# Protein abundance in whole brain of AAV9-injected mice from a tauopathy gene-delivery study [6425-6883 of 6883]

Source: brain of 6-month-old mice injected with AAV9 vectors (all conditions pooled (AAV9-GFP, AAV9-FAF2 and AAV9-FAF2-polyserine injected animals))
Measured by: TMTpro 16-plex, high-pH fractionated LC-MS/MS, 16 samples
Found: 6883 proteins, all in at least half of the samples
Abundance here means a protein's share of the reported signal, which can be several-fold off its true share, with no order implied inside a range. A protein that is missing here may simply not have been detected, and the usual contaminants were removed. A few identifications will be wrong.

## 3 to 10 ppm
Accs – 1-aminocyclopropane-1-carboxylate synthase-like protein 1
Actr8 – Actin-related protein 8
Adam15 – Disintegrin and metalloproteinase domain-containing protein 15
Aldh16a1 – Aldehyde dehydrogenase family 16 member A1
Antxr1 – Anthrax toxin receptor 1
Ap4m1 – AP-4 complex subunit mu-1
Arc – Activity-regulated cytoskeleton-associated protein
Arl2 – ADP-ribosylation factor-like protein 2
Art3 – NAD(P)(+)--arginine ADP-ribosyltransferase
Asf1a/Asf1b – Histone chaperone ASF1A
Atn1 – Atrophin-1
Bbln – Bublin coiled-coil protein
Bbs1 – BBSome complex member BBS1
Bmpr1a – Bone morphogenetic protein receptor type-1A
Bysl – Bystin
C5 – Complement C5
C7 – Complement component C7
Carns1 – Carnosine synthase 1
Ccdc28a – Coiled-coil domain containing 28A
Ccdc92b – Coiled-coil domain containing 92B
Cdc40 – Pre-mRNA-processing factor 17
Cdkal1 – Threonylcarbamoyladenosine tRNA methylthiotransferase
Cfap300 – Cilia- and flagella-associated protein 300
Chchd4 – Mitochondrial intermembrane space import and assembly protein 40
Chuk – Inhibitor of nuclear factor kappa-B kinase subunit alpha
Cln5 – Bis(monoacylglycero)phosphate synthase CLN5
Cox18 – Cytochrome c oxidase assembly protein COX18, mitochondrial
Ctdsp1 – Carboxy-terminal domain RNA polymerase II polypeptide A small phosphatase 1
Ctu1 – Cytoplasmic tRNA 2-thiolation protein 1
Cyp4f14/Cyp4f3 – Leukotriene-B4 omega-hydroxylase 3
Daglb – Diacylglycerol lipase-beta
Dbr1 – Lariat debranching enzyme
Dcp1a – mRNA-decapping enzyme 1A
Dda1 – DET1- and DDB1-associated protein 1
Dhx8 – ATP-dependent RNA helicase DHX8
Dlg5 – Disks large homolog 5
Dnph1 – 5-hydroxymethyl-dUMP N-hydrolase
Dock6 – Dedicator of cytokinesis protein 6
Dohh – Deoxyhypusine hydroxylase
Dph7 – Diphthine methyltransferase
Dpp4 – Dipeptidyl peptidase 4
Dusp22/Nexn – Dual specificity protein phosphatase 22
Eepd1 – Endonuclease/exonuclease/phosphatase family domain-containing protein 1
Eif1ad – Probable RNA-binding protein EIF1AD
Eif2ak4 – eIF-2-alpha kinase GCN2
Ep400 – E1A-binding protein p400
Ercc2 – General transcription and DNA repair factor IIH helicase subunit XPD
Fam217b – Family with sequence similarity 217, member B
Fam76b – Protein FAM76B
Fbxl18 – F-box and leucine-rich repeat protein 18
Fdft1 – Squalene synthase
Flywch2 – FLYWCH family member 2
Fmod – Fibromodulin
Fut11 – GDP-fucose protein O-fucosyltransferase 4
Gal3st3 – Galactose-3-O-sulfotransferase 3
Galc – Galactocerebrosidase
Galnt1 – Polypeptide N-acetylgalactosaminyltransferase 1
Gbp3 – Guanylate-binding protein 3
Gbp9 – Guanylate-binding protein 9
Gca – Grancalcin
Gnl3 – Guanine nucleotide-binding protein-like 3
Golt1b – Vesicle transport protein GOT1B
Grb14 – Growth factor receptor-bound protein 14
Grk5 – G protein-coupled receptor kinase 5
Grtp1 – Growth hormone-regulated TBC protein 1
Grwd1 – Glutamate-rich WD repeat-containing protein 1
Heatr3 – HEAT repeat-containing protein 3
Hgh1 – Protein HGH1 homolog
Hgsnat – Heparan-alpha-glucosaminide N-acetyltransferase
Hmgcll1 – 3-hydroxy-3-methylglutaryl-CoA lyase, cytoplasmic
Hmgxb4 – High mobility group protein 2-like 1
Hpgds – Hematopoietic prostaglandin D synthase
Ift25 – Intraflagellar transport protein 25 homolog
Ift70b/Ift70a1/Ift70a2 – Intraflagellar transport protein 70B
Igfbp5 – Insulin-like growth factor-binding protein 5
Igkv5-39 – Immunoglobulin kappa variable 5-39
Ints9 – Integrator complex subunit 9
Ireb2 – Iron-responsive element-binding protein 2
Irs1 – Insulin receptor substrate 1
Isg15 – Ubiquitin-like protein ISG15
Itgb5 – Integrin beta-5
Jagn1 – Protein jagunal homolog 1
Kcnh7 – Voltage-gated inwardly rectifying potassium channel KCNH7
Kin – DNA/RNA-binding protein KIN17
Klhdc2 – Kelch domain-containing protein 2
Krr1 – KRR1 small subunit processome component homolog
L3hypdh – Trans-L-3-hydroxyproline dehydratase
Ldb1 – LIM domain-binding protein 1
Ldb3 – LIM domain-binding protein 3
Limd1 – LIM domain-containing protein 1
Lrch2 – Leucine-rich repeat and calponin homology domain-containing protein 2
Man2a1 – Alpha-mannosidase 2
Map3k13 – Mitogen-activated protein kinase kinase kinase 13
Mapkap1 – Target of rapamycin complex 2 subunit MAPKAP1
Mbl2 – Mannose-binding protein C
Mcm3ap – Germinal-center associated nuclear protein
Mcub – Calcium uniporter regulatory subunit MCUb, mitochondrial
Megf8 – Multiple epidermal growth factor-like domains protein 8
Mlf1 – Myeloid leukemia factor 1
Mrm3 – rRNA methyltransferase 3, mitochondrial
Mrpl18 – Large ribosomal subunit protein uL18m
Mtrf1 – Peptide chain release factor 1, mitochondrial
Mtrf1l – Peptide chain release factor 1-like, mitochondrial
Mtrfr – Mitochondrial translation release factor in rescue
Mtrr – Methionine synthase reductase
Myl11 – Myosin regulatory light chain 11
Nadk – NAD kinase
Nek1 – Serine/threonine-protein kinase Nek1
Nfic – Nuclear factor 1 C-type
Nfx1 – Transcriptional repressor NF-X1
Ngb – Neuroglobin
Nmnat1 – Nicotinamide/nicotinic acid mononucleotide adenylyltransferase 1
Nol9 – Polynucleotide 5'-hydroxyl-kinase NOL9
Nos3 – Nitric oxide synthase 3
Nosip – Nitric oxide synthase-interacting protein
Ntmt1 – N-terminal Xaa-Pro-Lys N-methyltransferase 1
Nudt8 – Mitochondrial coenzyme A diphosphatase NUDT8
Pank1 – Pantothenate kinase 1
Pcdhga10 – Protocadherin gamma A10
Pdf – Peptide deformylase, mitochondrial
Peli1 – E3 ubiquitin-protein ligase pellino homolog 1
Pes1 – Pescadillo homolog
Phf1 – PHD finger protein 1
Phlpp2 – PH domain leucine-rich repeat-containing protein phosphatase 2
Pkig – cAMP-dependent protein kinase inhibitor gamma
Pla2g4a – Cytosolic phospholipase A2
Plat – Tissue-type plasminogen activator
Plek – Pleckstrin
Polr3d – DNA-directed RNA polymerase III subunit RPC4
Pomk – Protein O-mannose kinase
Pop7 – Ribonuclease P protein subunit p20
Ppm1k – Protein phosphatase Mn(2+)-dependent 1K
Ppp1r16a – Protein phosphatase 1 regulatory subunit 16A
Ppwd1 – Peptidylprolyl isomerase domain and WD repeat-containing protein 1
Prl – Prolactin
Psen1 – Presenilin-1
Psmb8 – Proteasome subunit beta type-8
Ptcd1 – Pentatricopeptide repeat-containing protein 1, mitochondrial
Ptgs1 – Prostaglandin G/H synthase 1
Ptpre – Receptor-type tyrosine-protein phosphatase epsilon
Pusl1 – tRNA pseudouridine synthase-like 1
Ranbp10 – Ran-binding protein 10
Rbm15b – Putative RNA-binding protein 15B
Rbm28 – RNA-binding protein 28
Rcor3 – REST corepressor 3
Rem2 – GTP-binding protein REM 2
Rer1 – Protein RER1
Rfc4 – Replication factor C subunit 4
Rfesd – Rieske domain-containing protein
Rgl1 – Ral guanine nucleotide dissociation stimulator-like 1
Rgs17 – Regulator of G-protein signaling 17
Rgs19 – Regulator of G-protein signaling 19
Rgs9 – Regulator of G-protein signaling 9
Rit1 – GTP-binding protein Rit1
Rnf157 – E3 ubiquitin ligase Rnf157
Rora – Nuclear receptor ROR-alpha
Rpa2 – Replication protein A 32 kDa subunit
Rpia – Ribose-5-phosphate isomerase
Rpl7l1 – Large ribosomal subunit protein uL30-like 1
Rplp1 – Large ribosomal subunit protein P1
Rpp30 – Ribonuclease P protein subunit p30
Sap30bp – SAP30-binding protein
Satb2/Satb1 – DNA-binding protein SATB2
Scn4b – Sodium channel regulatory subunit beta-4
Serpinb8 – Serpin B8
Sh3pxd2a – SH3 and PX domain-containing protein 2A
Shb – SH2 domain-containing adapter protein B
Slc26a6 – Solute carrier family 26 member 6
Slc39a14 – Metal cation symporter ZIP14
Smim26 – Gene model 561, (NCBI)
Snx11 – Sorting nexin-11
Sod3 – Extracellular superoxide dismutase [Cu-Zn]
Sowahb – Ankyrin repeat domain-containing protein SOWAHB
Spats2l – SPATS2-like protein
Sppl2b – Signal peptide peptidase-like 2B
Spred3 – Sprouty-related, EVH1 domain-containing protein 3
Ssh1 – Protein phosphatase Slingshot homolog 1
Ssh3 – Protein phosphatase Slingshot homolog 3
Stard3 – StAR-related lipid transfer protein 3
Stard7 – StAR-related lipid transfer protein 7, mitochondrial
Steep1 – STING ER exit protein
Stk3 – Serine/threonine-protein kinase 3
Stn1 – CST complex subunit STN1
Susd5 – Sushi domain containing 5
Svil – Supervillin
Synj2 – Synaptojanin-2
Tasor – Protein TASOR
Tbc1d9 – TBC1 domain family member 9
Tbl3 – Transducin beta-like protein 3
Tdp2 – Tyrosyl-DNA phosphodiesterase 2
Tfb1m – Dimethyladenosine transferase 1, mitochondrial
Tgs1 – Trimethylguanosine synthase
Thoc7 – THO complex subunit 7 homolog
Tia1 – Cytotoxic granule associated RNA binding protein TIA1
Tmem115 – Transmembrane protein 115
Tmem120a – Transmembrane protein 120A
Tmem121b – Transmembrane protein 121B
Tmem130 – Transmembrane protein 130
Tmem209 – Transmembrane protein 209
Tmem231 – Transmembrane protein 231
Tmem254 – Transmembrane protein 254
Tmem38a – Trimeric intracellular cation channel type A
Tmem62 – Transmembrane protein 62
Tmem67 – Meckelin
Tmppe – Transmembrane protein with metallophosphoesterase domain
Trabd – TraB domain-containing protein
Trim56 – E3 ubiquitin-protein ligase TRIM56
Triqk – Triple QxxK/R motif-containing protein
Trmt1l – tRNA (guanine(27)-N(2))-dimethyltransferase
Trmt61a – tRNA (adenine(58)-N(1))-methyltransferase catalytic subunit TRMT61A
Ttll7 – Tubulin polyglutamylase TTLL7
Ucp3 – Putative mitochondrial transporter UCP3
Uri1 – Unconventional prefoldin RPB5 interactor
Usp22 – Ubiquitin carboxyl-terminal hydrolase 22
Vip – VIP peptides
Wdr24 – GATOR2 complex protein WDR24
Wdr43 – WD repeat-containing protein 43
Wdsub1 – WD repeat, SAM and U-box domain-containing protein 1
Xrcc6 – X-ray repair cross-complementing protein 6
Ydjc – Carbohydrate deacetylase
Zbtb16 – Zinc finger and BTB domain containing 16
Zc3hav1 – Zinc finger CCCH-type antiviral protein 1
Zcchc8 – Zinc finger CCHC domain-containing protein 8
Zdhhc21 – Palmitoyltransferase ZDHHC21
Zfpl1 – Zinc finger protein-like 1
Zkscan1 – Zinc finger protein with KRAB and SCAN domains 1
Zmym2/Zmym5 – Zinc finger MYM-type protein 2
Znf830 – Zinc finger protein 830

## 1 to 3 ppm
1500009L16Rik – Overexpressed in colon carcinoma 1 protein homolog
Abca9 – ATP-binding cassette sub-family A member 9
Abcb6 – ATP-binding cassette sub-family B member 6
Acss3 – Acyl-CoA synthetase short-chain family member 3, mitochondrial
Adcy6 – Adenylate cyclase type 6
Akain1 – A-kinase anchor protein inhibitor 1
Akap11 – A kinase anchor protein 11
Amz2 – Archaemetzincin-2
Ankrd45 – Ankyrin repeat domain-containing protein 45
Ap4e1 – AP-4 complex subunit epsilon-1
Apc2 – Adenomatous polyposis coli protein 2
Arhgap33 – Rho GTPase-activating protein 33
Arid4b – AT-rich interactive domain-containing protein 4B
Atf7ip – Activating transcription factor 7-interacting protein 1
Atp11c – Phospholipid-transporting ATPase 11C
Atxn1 – Ataxin-1
Azi2 – 5-azacytidine-induced protein 2
B4galnt1 – Beta-1,4 N-acetylgalactosaminyltransferase 1
B4gat1 – Beta-1,4-glucuronyltransferase 1
Bccip – BRCA2 and CDKN1A-interacting protein
Bmp2k – BMP-2-inducible protein kinase
Ccnk – Cyclin-K
Cep131 – Centrosomal protein of 131 kDa
Cfd – Complement factor D
Chlsn – Cholesin
Clip4 – CAP-Gly domain-containing linker protein 4
Clmp – CXADR-like membrane protein
COA4 – Cytochrome c oxidase assembly factor 4 homolog, mitochondrial
Cpeb4 – Cytoplasmic polyadenylation element-binding protein 4
Crybb1 – Beta-crystallin B1
Cul7 – Cullin-7
Ddx24 – ATP-dependent RNA helicase DDX24
Dnajc12 – DnaJ homolog subfamily C member 12
Dnal4 – Dynein axonemal light chain 4
Dpf3 – Zinc finger protein DPF3
Dpy19l3 – Protein C-mannosyl-transferase DPY19L3
Dusp14 – Dual specificity protein phosphatase 14
Dvl1 – Segment polarity protein dishevelled homolog DVL-1
Eeig1 – Early estrogen-induced gene 1 protein
Eif2d – Eukaryotic translation initiation factor 2D
Elovl5 – Very long chain fatty acid elongase 5
Entpd4 – Ectonucleoside triphosphate diphosphohydrolase 4
Ercc3 – General transcription and DNA repair factor IIH helicase/translocase subunit XPB
Exoc3l4 – Exocyst complex component 3-like protein 4
Exosc5 – Exosome complex component RRP46
Exosc8 – Exosome complex component RRP43
F11r – Junctional adhesion molecule A
Fbxo31 – F-box only protein 31
Fem1b – Protein fem-1 homolog B
Fgfr1 – Fibroblast growth factor receptor 1
Flvcr1 – Choline/ethanolamine transporter FLVCR1
Gkap1 – G kinase-anchoring protein 1
Gorasp1 – Golgi reassembly-stacking protein 1
Gramd1a – Protein Aster-A
Grin3a – Glutamate receptor ionotropic, NMDA 3A
H2-K1/H2-D1/H2-Q8 – H-2 class I histocompatibility antigen, K-B alpha chain
Hddc3 – Guanosine-3',5'-bis(diphosphate) 3'-pyrophosphohydrolase MESH1
Heatr1 – HEAT repeat-containing protein 1
Hk2 – Hexokinase-2
Hmox1 – Heme oxygenase 1
Hp – Haptoglobin
Hrh1 – Histamine H1 receptor
Ifit1 – Antiviral innate immune response effector IFIT1
Ifngr1 – Interferon gamma receptor 1
Ift88 – Intraflagellar transport protein 88 homolog
Impa2 – Inositol monophosphatase 2
Inmt – Indolethylamine N-methyltransferase
Ints14 – Integrator complex subunit 14
Ints5 – Integrator complex subunit 5
Jpt2 – Jupiter microtubule associated homolog 2
Kcnb2 – Potassium voltage-gated channel subfamily B member 2
Kctd2 – Potassium channel tetramerisation domain containing 2
Khnyn – Protein KHNYN
Kirrel2 – Kin of IRRE-like protein 2
Klhl9/Klhl13 – Kelch-like protein 9
Kmt2b – Histone-lysine N-methyltransferase 2B
Kptn – KICSTOR complex protein kaptin
Large1 – Xylosyl- and glucuronyltransferase LARGE1
Lgals8 – Galectin-8
Limd2 – LIM domain-containing protein 2
Lipt1 – Lipoyl amidotransferase LIPT1, mitochondrial
Lmf1 – Lipase maturation factor 1
Lpcat2 – Lysophosphatidylcholine acyltransferase 2
Lrp4 – Low-density lipoprotein receptor-related protein 4
Mad2l1 – Mitotic spindle assembly checkpoint protein MAD2A
Maf1 – Repressor of RNA polymerase III transcription MAF1 homolog
Mcrs1 – Microspherule protein 1
Meaf6 – Chromatin modification-related protein MEAF6
Meak7 – MTOR-associated protein MEAK7
Med24 – Mediator of RNA polymerase II transcription subunit 24
Med25 – Mediator of RNA polymerase II transcription subunit 25
Megf10 – Multiple epidermal growth factor-like domains protein 10
Mettl16 – RNA N(6)-adenosine-methyltransferase METTL16
Mrtfa – Myocardin-related transcription factor A
Mtg1 – Mitochondrial ribosome-associated GTPase 1
Mtif3 – Translation initiation factor IF-3, mitochondrial
Myo9b – Unconventional myosin-IXb
Nckap1l – Nck-associated protein 1-like
Ncoa2 – Nuclear receptor coactivator 2
Nfkb1 – Nuclear factor NF-kappa-B p105 subunit
Nle1 – Notchless protein homolog 1
Nudt7 – Peroxisomal coenzyme A diphosphatase NUDT7
Nup43 – Nucleoporin Nup43
Nvl – Nuclear valosin-containing protein-like
Pag1 – Phosphoprotein associated with glycosphingolipid-enriched microdomains 1
Pcdh8 – Protocadherin-8
Pcf11 – Pre-mRNA cleavage complex 2 protein Pcf11
Pcnx3 – Pecanex-like protein 3
Pde1c – Dual specificity calcium/calmodulin-dependent 3',5'-cyclic nucleotide phosphodiesterase 1C
Peg3 – Paternally-expressed gene 3 protein
Pex13 – Peroxisomal membrane protein PEX13
Pfkfb3 – 6-phosphofructo-2-kinase/fructose-2, 6-biphosphatase 3 splice variant 1
Pianp – PILR alpha-associated neural protein
Pias1/Pias2 – E3 SUMO-protein ligase PIAS1
Pigo – GPI ethanolamine phosphate transferase 3, catalytic subunit
Pofut1 – GDP-fucose protein O-fucosyltransferase 1
Polr3a – DNA-directed RNA polymerase subunit
Polr3b – DNA-directed RNA polymerase III subunit RPC2
Prdm2 – PR domain zinc finger protein 2
Prkcq – Protein kinase C theta type
Ptpn3 – Tyrosine-protein phosphatase non-receptor type 3
Q9CRC3 – UPF0235 protein C15orf40 homolog
Q9CWB7 – Glutaredoxin-like protein C5orf63 homolog
R3hcc1 – R3H and coiled-coil domain-containing protein 1
R3hdm1 – R3H domain containing 1
Rab11fip3 – Rab11 family-interacting protein 3
Rab26 – Ras-related protein Rab-26
Rai1 – Retinoic acid-induced protein 1
Reep6 – Receptor expression-enhancing protein 6
Rpf2 – Ribosome production factor 2 homolog
Rps19bp1 – Active regulator of SIRT1
Rrm1 – Ribonucleoside-diphosphate reductase large subunit
Sgcd – Delta-sarcoglycan
Sgf29 – SAGA-associated factor 29
Shc2/Shc1 – SHC-transforming protein 2
Slc15a4 – Solute carrier family 15 member 4
Slc25a33 – Solute carrier family 25 member 33
Slc30a10 – Calcium/manganese antiporter SLC30A10
Slc6a20a/Slc6a20b – Sodium- and chloride-dependent transporter XTRP3A
Slx9 – Ribosome biogenesis protein SLX9 homolog
Smg6 – Telomerase-binding protein EST1A
Snx29 – Sorting nexin-29
Sppl2a – Signal peptide peptidase-like 2A
Sptlc1 – Serine palmitoyltransferase 1
Srbd1 – S1 RNA-binding domain-containing protein 1
Srd5a3 – Polyprenal reductase
Stard3nl – STARD3 N-terminal-like protein
Sytl5 – Synaptotagmin-like protein 5
Tarbp2 – RISC-loading complex subunit TARBP2
Tcf4 – Transcription factor 4
Tefm – Transcription elongation factor, mitochondrial
Tmem119 – Transmembrane protein 119
Tmem237 – Transmembrane protein 237
Tmtc3 – Protein O-mannosyl-transferase TMTC3
Tp53bp2 – Apoptosis-stimulating of p53 protein 2
Tprkb – EKC/KEOPS complex subunit Tprkb
Trafd1 – TRAF-type zinc finger domain-containing protein 1
Trak2 – Trafficking protein, kinesin binding 2
Trim35 – E3 ubiquitin-protein ligase TRIM35
Trmt1 – tRNA (guanine(26)-N(2))-dimethyltransferase
Tsen34 – tRNA-splicing endonuclease subunit Sen34
Tspan13 – Tetraspanin-13
Tspan8 – Tetraspanin-8
Tspyl1 – Testis-specific Y-encoded-like protein 1
Ttpa – Alpha-tocopherol transfer protein
Tubb6 – Tubulin beta-6 chain
Txndc15 – Thioredoxin domain-containing protein 15
Ube2q2 – Ubiquitin-conjugating enzyme E2 Q2
Ubr7 – Putative E3 ubiquitin-protein ligase UBR7
Ulk1 – Serine/threonine-protein kinase ULK1
Unc119b – Protein unc-119 homolog B
Unkl – Putative E3 ubiquitin-protein ligase UNKL
Vhl – von Hippel-Lindau disease tumor suppressor
Wapl – Wings apart-like protein homolog
Wdr20 – WD repeat-containing protein 20
Wdr4 – tRNA (guanine-N(7)-)-methyltransferase non-catalytic subunit WDR4
Wipf1 – WAS/WASL-interacting protein family member 1
Xpo6 – Exportin-6
Zc3h7a – Zinc finger CCCH type containing 7 A
Zdhhc8 – Palmitoyltransferase ZDHHC8
Zhx2 – Zinc fingers and homeoboxes protein 2
Znf771 – Zinc finger protein 771
Znf800 – Zinc finger protein 800
Zng1 – Zinc-regulated GTPase metalloprotein activator 1

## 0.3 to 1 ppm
Ahsp – Alpha-hemoglobin-stabilizing protein
Cd5l – CD5 antigen-like
Cdk5rap2 – CDK5 regulatory subunit-associated protein 2
Ciao3 – Cytosolic iron-sulfur assembly component 3
Dhx38 – RNA helicase
Entrep2 – Protein ENTREP2
Fa2h – Fatty acid 2-hydroxylase
Fgd1 – FYVE, RhoGEF and PH domain-containing protein 1
Gtf2e2 – General transcription factor IIE subunit 2
Gtf3c3 – General transcription factor IIIC, polypeptide 3
Hivep2 – Transcription factor HIVEP2
Hspb6 – Heat shock protein beta-6
Icam1 – Intercellular adhesion molecule 1
Ift57 – Intraflagellar transport protein 57 homolog
IntS13 – Integrator complex subunit 13
Kctd17 – Potassium channel tetramerisation domain containing 17
Lage3 – EKC/KEOPS complex subunit Lage3
Las1l – Ribosomal biogenesis protein LAS1L
Mon1a – Vacuolar fusion protein MON1 homolog A
Neto1 – Neuropilin and tolloid-like protein 1
Ogfod2 – 2-oxoglutarate and iron-dependent oxygenase domain-containing protein 2
Otof – Otoferlin
Phactr4 – Phosphatase and actin regulator 4
Pigu – GPI-anchor transamidase component PIGU
Pxmp4 – Peroxisomal membrane protein 4
Pycard – Apoptosis-associated speck-like protein containing a CARD
Radil – Ras-associating and dilute domain-containing protein
Rassf5 – Ras association domain-containing protein 5
Sdhaf1 – Succinate dehydrogenase assembly factor 1, mitochondrial
Setd2 – Histone-lysine N-methyltransferase SETD2
Slc39a11 – Zinc transporter ZIP11
Slc6a13/Slc6a12 – Sodium- and chloride-dependent GABA transporter 2
Slc7a3 – Cationic amino acid transporter 3
Smc6 – Structural maintenance of chromosomes protein 6
Stk10 – Serine/threonine-protein kinase 10
Thoc6 – THO complex subunit 6 homolog
Tspoap1 – Peripheral-type benzodiazepine receptor-associated protein 1
Utp14a – U3 small nucleolar RNA-associated protein 14 homolog A
Wdr46 – WD repeat-containing protein 46

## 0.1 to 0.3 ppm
Ahdc1 – Transcription factor Gibbin
Brd9 – Bromodomain-containing protein 9
Carmil3 – Capping protein, Arp2/3 and myosin-I linker protein 3
Fuca2 – Plasma alpha-L-fucosidase
Myo10 – Unconventional myosin-X
Nol8 – Nucleolar protein 8
Zfp512b – Zinc finger protein 512B

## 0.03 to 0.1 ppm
Eif5a2 – Eukaryotic translation initiation factor 5A-2